## Kif22, Kinesin-like protein KIF22 in Mus musculus

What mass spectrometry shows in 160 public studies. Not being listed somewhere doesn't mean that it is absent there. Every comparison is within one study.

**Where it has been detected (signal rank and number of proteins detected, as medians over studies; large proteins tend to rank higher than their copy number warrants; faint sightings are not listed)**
Th17 cells	no. 1200 of 6000 (1 study)
B cells	no. 1500 of 7500 (1 study)
immortalized macrophages	no. 1400 of 4900 (1 study)
retinal progenitor cells	no. 1400 of 4700 (1 study)
CGR8 cells	no. 1700 of 6000 (1 study)
pre-B cells	no. 1200 of 3100 (1 study)
spermatocytes	no. 1800 of 7000 (1 study)
embryonic stem cells	no. 1600 of 5000 (23 studies, middle half 1200 to 1900)
ML-1 cells	no. 1900 of 7000 (1 study)
lymph node T cells	no. 1900 of 7000 (1 study)
lung tumor	no. 1600 of 4400 (1 study)
E0771 cells	no. 1900 of 6000 (1 study)
B16-F10 cells	no. 2200 of 7400 (1 study)
small cell lung cancer cells	no. 1900 of 5700 (1 study)
head	no. 1900 of 5800 (1 study)
embryo	no. 1900 of 5700 (1 study)
T cells	no. 2100 of 6800 (2 studies, 1800 to 2500)
anterior presomitic mesoderm	no. 2300 of 7500 (1 study)
gastruloids	no. 1900 of 5000 (1 study)
posterior presomitic mesoderm	no. 2300 of 7400 (1 study)
cytotoxic T cells	no. 2200 of 6600 (5 studies, 1500 to 2400)
blood progenitor cells	no. 2400 of 8300 (1 study)
pluripotent stem cells	no. 2300 of 7000 (1 study)
muscle satellite cells	no. 1400 of 2700 (1 study)
CD8+ T cells	no. 2300 of 6800 (10 studies, middle half 1800 to 2800)
T-cell blasts	no. 1800 of 4100 (1 study)
somites	no. 2500 of 7500 (1 study)
spermatogonia	no. 2300 of 5900 (2 studies, 2000 to 2500)
MH22a cells	no. 2300 of 6300 (1 study)
neural stem cells	no. 2300 of 6000 (2 studies, 2200 to 2500)
pancreatic cancer organoids	no. 2100 of 5100 (1 study)
Hoxb8 progenitor cells	no. 2100 of 4800 (1 study)
Neuro-2a cells	no. 2600 of 7200 (2 studies, 2300 to 2800)
CD4+ T cells	no. 2400 of 6600 (4 studies, 2000 to 2900)
induced regulatory T cells	no. 1900 of 3800 (1 study)
femur	no. 2400 of 6200 (1 study)
MutuDC cells	no. 2600 of 6400 (1 study)
forearm bone	no. 2600 of 6400 (1 study)
Th2 cells	no. 2800 of 7200 (2 studies, 2600 to 2900)
bone marrow pro/pre-B cells	no. 2100 of 4200 (1 study)
mIMCD-3 cells	no. 2300 of 4700 (1 study)
pelvis	no. 2600 of 6100 (1 study)
MIN6 cells	no. 3100 of 8300 (1 study)
Ba/F3 cells	no. 2500 of 5300 (2 studies, 2100 to 2900)
round spermatids	no. 2900 of 7000 (1 study)
bone marrow monocytes	no. 2300 of 4200 (1 study)
fetal liver HSPCs	no. 2100 of 3300 (1 study)
Pfa1 cells	no. 2300 of 4100 (1 study)
neuroblastoma tumor	no. 3500 of 8200 (2 studies, 3200 to 3700)
neocortex	no. 2700 of 5100 (1 study)
MEF cells	no. 2800 of 5100 (1 study)
γδT17 cells	no. 3000 of 6100 (1 study)
J774A.1 cells	no. 3100 of 5900 (1 study)
bone marrow	no. 3500 of 7600 (2 studies, 3400 to 3600)
BV-2 cells	no. 3500 of 7100 (2 studies, 1600 to 5300)
thymus	no. 3700 of 7900 (2 studies, 3300 to 4100)
preCFU-E bone marrow progenitors	no. 2800 of 4400 (1 study)
lung adenocarcinoma cells	no. 3100 of 5500 (1 study)
fibroblasts	no. 3000 of 4800 (1 study)
bone marrow-derived macrophages	no. 3600 of 7100 (2 studies, 3300 to 4000)
spleen	no. 4000 of 8300 (5 studies, 1000 to 5400)
muscle stem cells	no. 3600 of 6900 (1 study)
kidney medullary cells	no. 2800 of 4200 (1 study)
embryo head	no. 3800 of 7400 (1 study)
embryonic fibroblasts	no. 3600 of 6800 (11 studies, middle half 2800 to 4000)
NIH-3T3 cells	no. 3100 of 4900 (1 study)
immortalized bone marrow-derived macrophages	no. 3200 of 4900 (1 study)
mast cells	no. 3700 of 6600 (1 study)
spinal cord stem cell cultures	no. 4200 of 7700 (1 study)
pancreatic epithelial cells	no. 3500 of 5400 (1 study)
primary myoblasts	no. 3700 of 6000 (1 study)
testis	no. 4600 of 8900 (2 studies, 4200 to 5000)
retina	no. 4300 of 7700 (1 study)
NSC-34 cells	no. 3900 of 6300 (1 study)
heart	no. 4100 of 6800 (2 studies, 3700 to 4400)
kidney	no. 4300 of 7500 (2 studies, 3900 to 4800)
BMA3.1A7 cells	no. 3800 of 5500 (1 study)
AML cells	no. 3800 of 5600 (1 study)
IMG microglial cells	no. 4800 of 8100 (1 study)
Hepa 1-6 cells	no. 4800 of 7800 (1 study)
hepatoma cells	no. 5200 of 8600 (1 study)
bone marrow inflammatory monocytes	no. 4600 of 6700 (1 study)
hematopoietic progenitor cells	no. 4600 of 6600 (1 study)
C2C12 cells	no. 4900 of 7200 (1 study)
colon epithelial cells	no. 5400 of 7700 (1 study)

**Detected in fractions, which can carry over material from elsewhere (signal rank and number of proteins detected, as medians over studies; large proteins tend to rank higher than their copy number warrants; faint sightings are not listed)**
embryonic stem cells, mitotic chromosomes	no. 340 of 3100 (1 study)
embryonic stem cells, chromatin	no. 380 of 3400 (6 studies, 160 to 800)
pluripotent stem cells, chromatin	no. 550 of 5600 (1 study)
embryonic stem cells, nucleus	no. 560 of 4900 (2 studies, 480 to 640)
early differentiated embryonic stem cells, chromatin	no. 820 of 4200 (1 study)
epiblast stem cells, chromatin	no. 920 of 4000 (1 study)
C2C12 cells, nucleus	no. 1500 of 5800 (1 study)

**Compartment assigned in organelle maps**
nuclear chromatin	E14TG2a cells
chromatin	E14TG2a cells

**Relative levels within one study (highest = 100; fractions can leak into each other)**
blastocyst 100, morula 96, 8-cell embryo 89, 4-cell embryo 52, down to late 1-cell embryo 13
fractions of neural stem cells: nucleus 100, whole 34, cytosol 13

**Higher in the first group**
mouse oocytes and preimplantation embryos; 8-cell embryo vs 4-cell embryo: 1.6× (n=3)
primary B cells from mouse lymph nodes; activated vs naive: quantified only in Activated control (n=3)
CD19+ B cells sorted from lymph nodes of adult C57BL/6 mice; LPS and IL-4 (24 h) vs naive: quantified only in LPS + IL-4 (n=3)
B cells purified from lymph nodes of adult C57BL/6 mice; anti-CD40 (40 h) vs naive: quantified only in CD40 (n=3)
B cells purified from lymph nodes of adult C57BL/6 mice; anti-CD40 + IL-4 (40 h) vs naive: quantified only in CD40 + IL-4 (n=3)
B cells purified from lymph nodes of adult C57BL/6 mice; anti-IgM (40 h) vs naive: quantified only in IgM (n=3)
B cells purified from lymph nodes of adult C57BL/6 mice; anti-IgM + anti-CD40 (40 h) vs naive: quantified only in IgM + CD40 (n=3); this study has 2 more such comparisons
C2C12 mouse myotubes; T-cadherin siRNA vs control siRNA: 1.6× (n=4)
mouse C3H10T1/2 cells; Acly shRNA knockdown vs control: 1.8× (n=3)
activated OT-1 CD8 T cells expanded in culture from mouse lymph nodes, fixed and sorted by cell cycle phase; late G1 (high phospho-Rb) vs G0/early G1 (low phospho-Rb): 2.3× (n=3)
activated OT-1 CD8 T cells expanded in culture from mouse lymph nodes, fixed and sorted by cell cycle phase; S phase vs late G1 phase: 2.4× (n=3)
activated OT-1 CD8 T cells expanded in culture from mouse lymph nodes, fixed and sorted by cell cycle phase; G2 and M phase vs late G1 phase: 3.5× (n=3)
CD8+ T cells from wild-type mice; CD3/CD28 stimulation for 48 h vs not stimulated, Foxk1 knockout: 4.6× (n=4)
mouse embryonic fibroblasts and early iPSC colonies during reprogramming with Yamanaka factors; CYLD-deficient vs wild-type, day 4 of reprogramming: 2.9× (n=3)
mouse embryonic stem cells (E14TG2a) differentiated towards epiblast-like cells; 24 h of epiblast-like cell induction vs untreated: 1.8× (n=4)
mouse embryonic stem cells (E14TG2a) differentiated towards epiblast-like cells; 48 h of epiblast-like cell induction vs untreated: 1.5× (n=4)
epiblast-like cells differentiated for 48 h from mouse J1 embryonic stem cells vs naive mouse J1 embryonic stem cells cultured in 2i/LIF; epiblast-like cells (48 h differentiation) vs naive embryonic stem cells, both wild type: 1.5× (n=3)
intestinal epithelial cells isolated from the colon of mice; wild-type Citrobacter rodentium infection vs uninfected: 2.2× (n=2)
kidney of C57BL/6J mice; 4 weeks vs 1 week of age: 1.8× (n=10)
mouse MBEC4 brain microvascular endothelial cells; low arginine vs normal arginine medium, both with DMSO: 1.7× (n=3)
mouse MBEC4 brain microvascular endothelial cells; low arginine vs normal arginine medium, both with GCN2iB: 1.5× (n=3)
mouse embryonic fibroblast (MEF) cells; osmotic stress (sucrose 450 mosm/L, 24 h) vs control medium, both mock transfected: 2.4× (n=5)
mouse embryonic fibroblast (MEF) cells; osmotic stress (sucrose 450 mosm/L, 24 h) vs control medium, both Bpgm knockdown: 3.1× (n=5)
mouse NIH3T3 fibroblasts, fixed and sorted by cell cycle phase; G2 and M phase vs G1 phase: 3.5× (n=4)
RAW264.7-Dox-Cas9 mouse macrophage cells with Cas9 induced by doxycycline; Psmb7 knockout vs ROSA control knockout, both stimulated with LPS: 1.6× (n=3)

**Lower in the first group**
splenic follicular B cells from mice, sorted and activated in culture with anti-IgM and IL-4 for 24 h; Myc knockout vs control: 2.7× (n=3)
primary B cells from mouse lymph nodes, activated in culture; rapamycin vs no rapamycin, both with anti-IgM + anti-CD40 + IL-4: 120× (n=3)
mouse Ba/F3 cells expressing FLT3-ITD with the insertion in the juxtamembrane domain; quizartinib (24 h) vs untreated: 3.6× (n=4)
mouse Ba/F3 cells expressing FLT3-ITD with the insertion in the tyrosine kinase domain; quizartinib (24 h) vs untreated: 2.7× (n=4)
subcellular fractions of mouse Ba/F3 cells expressing FLT3-ITD in the juxtamembrane domain; midostaurin (100 nM, 24 h) vs untreated: 2.4× (n=4)
cultured Kras-driven mouse cancer cells (PMXS vector control line); 24 h starvation vs untreated: 1.4× (n=3)
primary CD4+ T cells from mice transduced with an empty vector; CD3/CD28 activation for 48 h vs non-stimulated, empty vector: 1.6× (n=4)
anti-CD3-activated CD8 T cells from spleens of OT-I/Cas9 mice, expanded in culture; AGN192403 vs vehicle: 1.9× (n=3)
decellularized extracellular matrix of colon from mice; DSS colitis day 10 vs healthy: 1.9× (n=5)
mouse EPP2 pancreatic cancer cells with doxycycline-induced Cas9; 50 nM rapamycin (40 h) vs DMSO in control cells: 1.5× (n=5)
mouse EPP2 pancreatic cancer cells with doxycycline-induced Cas9; Ctu1 knockout vs control, both with 50 nM rapamycin: 1.5× (n=5)
mouse EPP2 pancreatic cancer cells with doxycycline-induced Cas9; Elp3 knockout vs control, both with 50 nM rapamycin: 1.6× (n=5)
mouse EPP2 pancreatic cancer cells with doxycycline-induced Cas9; 50 nM rapamycin (40 h) vs DMSO in Ctu1 knockout cells: 1.9× (n=5)
mouse EPP2 pancreatic cancer cells with doxycycline-induced Cas9; 50 nM rapamycin (40 h) vs DMSO in Elp3 knockout cells: 1.8× (n=5)
mouse embryonic stem cell-derived gastruloids; 96 h vs 0 h: 1.5× (n=3)
mouse embryonic stem cell-derived gastruloids; 72 h vs 0 h: 1.8× (n=3)
mouse embryonic stem cell-derived gastruloids; 120 h vs 0 h: 1.7× (n=3)
immortalized mouse macrophages (wild type); LPS (6 h) vs untreated: 2.2× (n=3)
immortalized mouse macrophages (wild type); LPS (24 h) vs untreated: 2.1× (n=3)
immortalized mouse macrophages with CRISPR MARCKS knockout; LPS (6 h) vs untreated, in MARCKS knockout cells: 2.4× (n=3)
immortalized mouse macrophages with CRISPR MARCKS knockout; LPS (24 h) vs untreated, in MARCKS knockout cells: 2.4× (n=3)
mini-gut organoids grown from mouse Lgr5+ intestinal stem cells in Matrigel; differentiated enterocyte-like state (Wnt inhibition with IWP-2) vs crypt-like state (Wnt stimulation with CHIR99021): quantified only in crypt-like (n=3)
mini-gut organoids grown in Matrigel from mouse Lgr5+ intestinal stem cells; differentiated (Wnt inhibition, IWP-2) vs crypt-like (Wnt stimulation, CHIR99021): quantified only in Crypt-like (n=3)
J774.2 mouse macrophage cells; Mycobacterium tuberculosis infection (MOI 5, 24 h) vs uninfected: 4× (n=3)
mouse kidney medullary (KM) cells; ethanol vs untreated, in Bbs4 knockout cells: quantified only in Bbs4 KO untreated (n=3)
microdissected small cell lung cancer tumor areas from formalin-fixed lungs of RPF genetically engineered mice; cisplatin-treated alveolar lesions vs vehicle-treated central lesions: quantified only in Vehicle (n=3)
mouse macrophages in culture; Neisseria OMVs (50 µg/mL, 24 h) vs PBS: 3.2× (n=3)
cultured primary mouse mast cells; IL-4 vs untreated: 2.5× (n=4)
cultured primary mouse mast cells; IgE and IL-4 vs untreated: 2.7× (n=4)
cultured primary mouse mast cells; IL-4 and IL-33 vs untreated: 2.1× (n=4)
cultured primary mouse mast cells; IgE, IL-4 and IL-33 vs untreated: 3.2× (n=4)
MutuDC dendritic cell line from mouse; CpG vs mock: 2.1× (n=3)
neocortex lysate of CD-1 mice; E15.5 vs E14: 1.8× (n=3)
NIH3T3 mouse fibroblast stable clones expressing human Erk1; day 3 vs day 1 after plating, wild-type Erk1: 2.7× (n=3)
NIH3T3 mouse fibroblast stable clones expressing human Erk1; day 3 vs day 1 after plating, Erk1 R84S: 2× (n=3)
RAW264.7-Dox-Cas9 mouse macrophage cells with Cas9 induced by doxycycline; LPS vs untreated, in ROSA control knockout cells: 5.3× (n=3)
retina of mice; Ddx41 KI/KI knock-in vs wild type: 1.7× (n=3)
small intestinal crypts of young mice; dietary restriction vs ad libitum feeding: 2.5× (n=4)
sorted male germ cells from mouse testis; early diplotene vs late pachytene spermatocytes: 1.7× (n=3)
spleen of C57BL/6J mice; 4 weeks vs 1 week of age: 2.2× (n=10)
spleen of C57BL/6J mice; 8 weeks vs 4 weeks of age: 2.5× (n=10)
in vitro-expanded IL-17-producing γδ T cells from mouse lymph nodes; IL-1β and IL-23 (psoriatic) vs IL-7 alone (homeostatic): 1.8× (n=12)

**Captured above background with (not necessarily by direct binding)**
streptavidin pull-downs of EdU-labelled DNA-bound proteins from murine polyomavirus-infected C57 mouse embryonic fibroblasts; EdU pulse-chase (2 h) vs DMSO control with 2 h chase: quantified only in Chase EdU (n=5)
streptavidin pull-downs of nuclear lysates from mouse embryonic stem cells expressing BASU-tagged constructs; CBX1 reader-BASU pull-down vs nuclear BASU alone: 4.1× (n=4)
streptavidin pull-downs of nuclear lysates from mouse embryonic stem cells expressing BASU-tagged constructs; CBX7 reader-BASU pull-down vs nuclear BASU alone: 3.8× (n=4)
streptavidin pull-downs of nuclear lysates from mouse embryonic stem cells expressing BASU-tagged constructs; TAF3 reader-BASU pull-down vs nuclear BASU alone: 2× (n=4)
streptavidin pull-downs of nuclear lysates from mouse embryonic stem cells expressing BASU-tagged constructs; MBD1 MBD reader-BASU pull-down vs nuclear BASU alone: 2.4× (n=4)
mitotic lysate pellet of metaphase-arrested mouse E14Tg2a embryonic stem cells; flow-sorted mitotic chromosomes vs mitotic lysate pellet: 6.6× (n=3)
nucleic acid affinity pull-downs from lysates of mouse RAW 264.7 macrophages; 5' triphosphate ssRNA vs 5' hydroxyl ssRNA: quantified only in ssRNA-PPP (n=4)

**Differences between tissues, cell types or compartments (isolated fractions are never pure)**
Mus musculus bone marrow monocytes; CD11b-high vs CD11b-low precursors, both from control mice: 2.5× lower (n=4)
FACS-sorted cells from mouse embryonic stem cell-derived gastruloids; BFP-positive vs reporter-negative cells: 1.7× higher (n=3)
mouse neural stem cells; nucleus vs whole cell input: 3× higher (n=4)
mouse neural stem cells; nucleus vs cytosol: 7.8× higher (n=4)
Mus musculus; preCFU-E vs preMegE, both wild type: 2.4× higher (n=3)
Mus musculus T-cell blasts; TIS vs parental cell lysate: 17× lower (n=3)
Mus musculus T-cell blasts; CD8+ vs CD4+ T-cell blast lysate: 2.1× lower (n=3)

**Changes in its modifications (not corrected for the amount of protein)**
S407 phosphorylation (Q3V300): mouse Ba/F3 pro-B cells expressing JAK2 V617F; Ybx1 shRNA knockdown vs non-targeting shRNA: 1.5× higher (n=4)
S407 phosphorylation (Q3V300): mouse Ba/F3 cells expressing FLT3-ITD with the insertion in the juxtamembrane domain; quizartinib (24 h) vs untreated: 1.8× lower (n=4)
S558 phosphorylation (Q3V300): mouse Ba/F3 pro-B cells expressing JAK2; EPO vs untreated, wild-type JAK2: 4.1× higher (n=4)
S558 phosphorylation (Q3V300): mouse Ba/F3 pro-B cells expressing JAK2; ruxolitinib and EPO vs EPO alone, wild-type JAK2: 3.1× lower (n=4)
T458 phosphorylation (Q3V300): mouse embryonic stem cells grown in SILAC medium; etoposide (0.5 µM, 4 h) vs untreated: 2× lower (n=2)